# STIL, SCL-interrupting locus protein, Homo sapiens [Q15468]

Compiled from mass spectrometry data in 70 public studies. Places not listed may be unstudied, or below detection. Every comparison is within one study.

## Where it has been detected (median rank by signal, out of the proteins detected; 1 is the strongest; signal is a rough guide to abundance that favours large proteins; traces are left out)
• D283 Med cells [no. 3500 of 9600 (1 study)]
• HT-1080 cells [no. 3500 of 8200 (1 study)]
• SW480 cells [no. 3500 of 8000 (2 studies, 3100 to 4000)]
• OCI-Ly1 cells [no. 3800 of 7900 (1 study)]
• THP-1 cells [no. 3300 of 5700 (2 studies, 2100 to 4500)]
• KM12SM cells [no. 3800 of 6700 (1 study)]
• K562 cells [no. 4200 of 8100 (5 studies, 3100 to 4700)]
• NALM-6 cells [no. 4300 of 8100 (1 study)]
• blastocyst [no. 3600 of 5800 (1 study)]
• KBM-7 cells [no. 4100 of 7500 (1 study)]
• HEK293T cells [no. 4700 of 8800 (2 studies, 3900 to 5500)]
• HCT116 cells [no. 5000 of 9600 (2 studies, 4800 to 5300)]
• KM12C cells [no. 4200 of 6800 (1 study)]
• Jurkat cells [no. 4800 of 8400 (2 studies, 3400 to 6100)]
• U937 cells [no. 4500 of 7300 (1 study)]
• 1321N1 cells [no. 5500 of 11000 (1 study)]
• induced pluripotent stem cells [no. 4600 of 7600 (2 studies, 4400 to 4800)]
• MDA-MB-231 cells [no. 4300 of 6400 (1 study)]
• SW620 cells [no. 4500 of 6800 (1 study)]
• SK-MEL-28 cells [no. 5700 of 11000 (1 study)]
• embryoid bodies [no. 5400 of 9500 (1 study)]
• MDA-MB-468 cells [no. 6000 of 11000 (1 study)]
• HEK293 cells [no. 5900 of 10000 (2 studies, 5700 to 6000)]
• COR-L24 cells [no. 5500 of 8500 (1 study)]
• RC-K8 cells [no. 5300 of 7800 (1 study)]
• MD55A3 cells [no. 5300 of 7700 (1 study)]
• T-REx-293 cells [no. 5800 of 8900 (1 study)]
• lymphoma cell lines [no. 6000 of 9100 (1 study)]
• SNU-C5 cells (Homo sapiens with Escherichia coli) [no. 6300 of 9100 (1 study)]
• Merkel cell carcinoma xenograft tumor (Homo sapiens with Mus musculus) [no. 7000 of 11000 (1 study)]
• LS180 cells [no. 7100 of 11000 (1 study)]
• Huh7 cells [no. 6900 of 9800 (3 studies, 5600 to 7100)]

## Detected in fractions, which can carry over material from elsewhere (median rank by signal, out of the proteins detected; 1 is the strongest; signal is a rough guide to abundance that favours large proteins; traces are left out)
• KE-37 cells, centrosomes [no. 700 of 3000 (1 study)]

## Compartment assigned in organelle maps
• cytosol [NCI-H2009 cells, HEK293 cells]
• centrosome [HEK293 cells]
• cytosol, including cytoskeleton [NCI-H322 cells]

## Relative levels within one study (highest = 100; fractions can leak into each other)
• SUM149PT cells 100, BT-20 cells 74, MDA-MB-157 cells 66, HCC1143 cells 64, down to HCC1419 cells 37
• HuH-1 cells 100, SNU-387 cells 66, HuH-6 cells 50, PLC/PRF/5 cells 39, down to HepG2 cells 5
• HuH-1 cells 100, SNU-387 cells 65, Huh-6 cells 50, PLC/PRF/5 cells 38, down to HepG2 cells 5
• K562 cells 100, MOLM-16 cells 78, NOMO-1 cells 48

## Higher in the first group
• late basophilic stage vs proerythroblast/early basophilic stage [FACS-sorted erythroid cells from in vitro differentiation of human CD34+ hematopoietic stem and progenitor cells]: 1.6x (n=4)
• BRG1 knockout after 8 months vs early time point [human HCT116 colorectal cancer cells]: 1.4x (n=2)
• MLN4924 (2 µM, 24 h) vs DMSO [human HEK293T cells]: 2.1x (n=3)
• MG132 vs DMSO in complete medium [human HEK293T cells]: 1.9x (n=4)
• MLN4924 vs DMSO in complete medium [human HEK293T cells]: 2.7x (n=4)
• MLN4924 vs DMSO in cysteine-free medium [human HEK293T cells]: 2.1x (n=4)
• 6 h (S phase) vs 0 h after release from palbociclib arrest [human hTERT-RPE-1 cells synchronised with palbociclib]: 1.8x (n=2)
• 10 h (G2) vs 0 h after release from palbociclib arrest [human hTERT-RPE-1 cells synchronised with palbociclib]: 2.2x (n=2)
• 15 h (M/early G1) vs 0 h after release from palbociclib arrest [human hTERT-RPE-1 cells synchronised with palbociclib]: 2.2x (n=2)
• 8 uM Bortezomib (4 h) vs untreated, proliferative cells [human IMR90 lung fibroblasts]: 1.6x (n=4)
• 8 uM Bortezomib (4 h) vs untreated, senescent cells [human IMR90 lung fibroblasts]: 1.6x (n=4)
• day 10 of neuronal differentiation vs undifferentiated iPSCs [human KOLF2.1J iPSCs differentiated into neurons in culture]: 2.2x (n=5)
• day 14 of neuronal differentiation vs undifferentiated iPSCs [human KOLF2.1J iPSCs differentiated into neurons in culture]: 2.1x (n=5)
• large cell neuroendocrine carcinoma vs adenocarcinoma [early-stage non-small cell lung cancer tumours]: 2x (n=10)
• compound T (48 h) vs DMSO [human PC3 cells]: 9.9x (n=3)
• temozolomide for 3 days vs untreated [human U251 glioblastoma cells under continuous temozolomide treatment]: 2.1x (n=5)
• temozolomide for 6 days vs untreated [human U251 glioblastoma cells under continuous temozolomide treatment]: 2.3x (n=5)

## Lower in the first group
• gefitinib (48 h) vs untreated, both with control siRNA [human A431 epidermoid carcinoma cells]: 1.4x (n=3)
• embryoid body differentiation vs undifferentiated stem cells [embryoid bodies differentiated from human H9 embryonic stem cells vs human H9 embryonic stem cells]: 1.5x (n=3)
• embryoid body differentiation vs undifferentiated stem cells [embryoid bodies differentiated from human HS980 embryonic stem cells vs human HS980 embryonic stem cells]: 1.9x (n=3)
• 5 µM FRB44 vs untreated [patient-derived GNS166 glioma stem cells cultured as adherent neural stem cell cultures]: quantified only in Control (n=4)
• PHD2 and GSTP1 double knockout vs control [human HT29 colorectal cancer cells]: 1.8x (n=3)
• Inflachromene (5 days) vs untreated [proliferative early-passage human IMR90 lung fibroblasts]: quantified only in untreated (n=3)
• DMAG-17 (3 days) vs untreated [proliferative early-passage human IMR90 lung fibroblasts]: quantified only in untreated (n=3)
• serum starvation (0.01% FBS, 1 day) vs complete medium [proliferative early-passage human IMR90 lung fibroblasts]: quantified only in untreated (n=3)
• hydrogen peroxide (2 h, lysed 24 h later) vs untreated [proliferative early-passage human IMR90 lung fibroblasts]: quantified only in untreated (n=3)
• replicative senescent vs proliferative cells [human IMR90 lung fibroblasts]: 2.1x (n=4)
• replicative senescence vs proliferative [human IMR90 lung fibroblasts]: 1.6x (n=4)
• replicative senescence vs proliferative, both treated with 8 uM Bortezomib for 4 h [human IMR90 lung fibroblasts]: 1.6x (n=4)
• heat shock (0 h recovery) vs mock shock [NP-40-soluble proteins of human K562 cells]: 1.4x (n=3)
• triciribine (24 h) vs DMSO (24 h) [human KASUMI-10 acute lymphoblastic leukemia cells]: 1.4x (n=4)
• palbociclib (7 days) vs DMSO, in serum-containing medium [human MDA-MB-231 breast cancer cells]: 1.7x (n=2)
• palbociclib (7 days) vs DMSO, serum-free medium for the last 24 h [human MDA-MB-231 breast cancer cells]: 1.8x (n=3)
• palbociclib (24 h) vs DMSO [human MM.1S multiple myeloma cells]: 1.7x (n=2)
• YKL-06-102 (24 h) vs DMSO [human MM.1S multiple myeloma cells]: 1.6x (n=2)
• E14 (1 µM, 18 h) vs DMSO [human MM.1S multiple myeloma cells]: 1.9x (n=4)
• IFN-γ (48 h) vs no IFN-γ, both with PTP4A1 siRNA [human NCI-H1944 lung adenocarcinoma cells]: 1.4x (n=3)
• PRLX-93936 (500 nM, 10 h) vs DMSO [human PANC-1 pancreatic cancer cells]: 1.7x (n=3)
• RMC-7977 (24 h) vs DMSO [human PANC-1 pancreatic cancer cells]: 2.3x (n=3)
• RMC-7977 (168 h) vs DMSO [human PANC-1 pancreatic cancer cells]: 2.4x (n=3)
• 5 uM brequinar (24 h) vs DMSO [human PaTu-8988T pancreatic cancer cells]: 1.6x (n=3)
• differentiation for 10 days vs undifferentiated, wild type [human SH-SY5Y neuroblastoma cells]: quantified only in WT undifferentiated (n=3)
• hypoxia vs normoxia, both at pH 6.4 [human SW1222 colorectal cancer cells]: 4.6x (n=3)
• acidic pH 6.4 vs pH 7.4, both in hypoxia [human SW1222 colorectal cancer cells]: 3.8x (n=3)

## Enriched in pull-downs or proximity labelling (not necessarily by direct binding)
• C-terminally tagged ULK1 proximity labeling vs HA-miniTURBO-GFP [miniTURBO proximity-labeling pull-downs from human cells stably expressing HA-miniTURBO constructs]: 4.5x (n=3)
• APEX2-ULK1 vs APEX2 alone, both with non-targeting siRNA [APEX2 proximity-labelling streptavidin pull-downs from human HEK293 Flp-In T-REx cells]: 6.5x (n=3)
• APEX2-ULK1 vs APEX2 alone, both with FIP200 siRNA [APEX2 proximity-labelling streptavidin pull-downs from human HEK293 Flp-In T-REx cells]: 3.5x (n=3)
• TurboID-CSN5 with biotin vs without biotin [streptavidin pull-downs from human RPMI8226 cells expressing TurboID-CSN5]: quantified only in biotin (n=3)
• APEX2-ULK1 wild type vs APEX2 alone, both tethered to mitochondria [APEX2 proximity-labelling streptavidin pull-downs from human U2OS Flp-In T-REx cells expressing mitochondria-anchored FRB-FIS1]: 5.8x (n=3)
• APEX2-ULK1-K46I vs APEX2 alone, both tethered to mitochondria [APEX2 proximity-labelling streptavidin pull-downs from human U2OS Flp-In T-REx cells expressing mitochondria-anchored FRB-FIS1]: 5.4x (n=3)

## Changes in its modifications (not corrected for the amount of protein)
• S1011 phosphorylation (Q15468): vvDD-IL2 vaccinia virus infection vs mock [human PANC-1 pancreatic carcinoma cells]: 1.8x lower (n=4)
• S1135 phosphorylation (Q15468): DYRK1A(WT)-SFB overexpression vs parental [human RPE-1 retinal pigment epithelial cells]: 5.5x lower (n=4)
• S1135 phosphorylation (Q15468): kinase-dead DYRK1A(K188R)-SFB vs wild-type DYRK1A-SFB overexpression [human RPE-1 retinal pigment epithelial cells]: 5.5x higher (n=4)
• S395 phosphorylation (Q15468): LB-100 (4 µM, 12 h) vs untreated [human SW-480 colorectal adenocarcinoma cells]: 1.6x higher (n=4)
• S753 phosphorylation (Q15468): 10% serum (10 min) vs untreated [human BT-474 cells]: 1.6x higher (n=4)
• S753 phosphorylation (Q15468): 10% serum (10 min) vs untreated [human DLD-1 cells]: 2.1x higher (n=4)